**Bos taurus MRPL17 – Large ribosomal subunit protein bL17m**

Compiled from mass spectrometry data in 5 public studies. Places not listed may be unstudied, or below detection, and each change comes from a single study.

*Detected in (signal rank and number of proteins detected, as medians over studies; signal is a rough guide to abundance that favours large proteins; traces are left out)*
kidney [rank 2200 of 5200 (1 study)]
myoblasts [rank 2200 of 4800 (1 study)]
testis [rank 2600 of 4400 (1 study)]
granulosa cells [rank 2800 of 4100 (1 study)]

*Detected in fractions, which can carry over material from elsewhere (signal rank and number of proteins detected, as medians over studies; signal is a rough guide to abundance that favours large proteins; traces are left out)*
heart, mitochondria [rank 600 of 3500 (1 study)]